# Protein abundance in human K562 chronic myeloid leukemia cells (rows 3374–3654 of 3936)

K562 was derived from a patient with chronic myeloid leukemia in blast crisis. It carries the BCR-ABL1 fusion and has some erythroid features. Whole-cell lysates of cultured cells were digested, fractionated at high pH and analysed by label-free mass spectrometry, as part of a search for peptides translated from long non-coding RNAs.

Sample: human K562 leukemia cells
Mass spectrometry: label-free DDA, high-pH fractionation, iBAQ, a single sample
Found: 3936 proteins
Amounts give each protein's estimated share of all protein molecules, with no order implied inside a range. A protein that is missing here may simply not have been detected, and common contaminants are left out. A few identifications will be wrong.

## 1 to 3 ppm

ABT1
ADARB1
ADNP
AFF4
AGO3
ALDH3A2
ALG9
ALKBH1
AMPD3/AMPD1
ANKRD27
ANKRD50
ARHGAP11A/ARHGAP11B
ARHGAP45
ARHGEF10
ARHGEF18
ARID1B
ARMC5
ASDURF/ASNSD1
ASPM
ATP11C
ATP2B4
BAG3
BAP1
BAZ1A
BCL11A
BIRC6
BRK1
C2CD2L
C2CD5
CC2D1B
CCNL1
CCNL2
CDKAL1
CECR2
CENPQ
CEP135
CEP290
CEP72
CGGBP1
CHAMP1
CHFR
CHSY1
CLK3
CNP
COG3
COG6
CSTF3
CTTN
CTU2
CUL4B
CUX1
DAGLB
DGKA
DHFR
DHX32
DHX34
DIAPH3
DIS3L2
DMXL1
DNA2
DNAJC3
DNAJC6
DNMT3A
DUSP11
EHHADH
EIF2AK4
ELAVL2
ELMO1
EMB
EP300
EPPK1
ERBIN
ERCC1
ERCC5
ERCC6
ERF
EVL
FADS3
FAM117A
FAM91A1
FBXL18
FGFR1OP2
FNBP4
FRRS1
FRYL
GDF15
GLMN
GOLGB1
GPBP1
GTPBP6
GYS1
HDHD3
HLTF
IFT172
ILVBL
INPP4A
INPP5D
IQGAP3
ITGA4
ITGAV
ITPKC
IVD
JMJD4
KANK1
KANSL1
KATNB1
KBTBD8
KDM3A
KIAA0415
KIF13A
KIF13B
KIF1A
KMT2B
KSR1
LCOR
LLGL1
LONP2
LRSAM1
LYSMD2
MAP1A
MAP1B
MARK3
MASTL
MCCC1
MED1
MED12
MED14
MEX3C
MGRN1
MIS18BP1
MRPS30
MSH3
MSRB2
MTCL2
MTMR2
MTMR6
MTNAP1
MYCBP2
MYO19
MYO1C
MYO9B
NAA16
NBEAL2
NCOA2
NCOA7
NCOR2
NEU3
NEURL4
NFATC1
NISCH
NLRP2
NPAT
NR2C2
NSD2
NSD3
NSMAF
ODF2
OFD1
OSBPL6
PAPOLG
PARD3
PATZ1
PBXIP1
PCNT
PDE3B
PEX1
PEX5
PIGA
PIKFYVE
PLCG2
PLD1
PLEKHA2
PLEKHA5
PLEKHG4
PLXNA1
PMS1
POLR1E
POLR2C/COBLL1
PPP6R2
PRKAB1
PRSS21
PSD4
PTEN
PTGR3
PUM3
RAB11FIP1
RAB32
RAB3IL1
RAD54L
RASA2
RASA3
RBBP9
RBM45
RFX5
RICTOR
RIMOC1
RIOX1
RIPOR1
RMI1
RNF113A
RNF213
ROCK2
RPUSD1
RTEL1
SAMD4B
SBF1
SCAI
SCAP
SCFD2
SCLT1
SCML2
SCYL2
SEC24D
SETDB1
SHPRH
SIDT2
SKIC2
SLC16A3
SLC25A19
SLC4A2
SLMAP
SMARCA2
SNCA
SNX6
SORBS1
SPECC1
STBD1
STK11IP
STK3
SYMPK
SYNJ1
SYNRG
TAF5L
TAP1
TAP2
TBC1D23
TBC1D9B
TFAP2B/TFAP2A
THAP11
THNSL1
TMF1
TNRC6B
TOMM40L
TRIM24
TRPC4AP
TRPV2
TSC2
TTC14
TTC5
TTF2
TUBGCP6
TUT7
UBN2
UBR2
USP16
USP22/USP27X
USP36
USP4
UTRN
VAV1
VPS13C
WAS
WASHC4
WDFY1
WDR11
WDR59
WDR7
WHR1
YY1
ZBTB21
ZC3H7A
ZDHHC20
ZDHHC5
ZEB2
ZFYVE16
ZNF277
ZNF281
ZNF580
ZNF581
ZNF587/ZNF587B/ZNF417/…
ZZEF1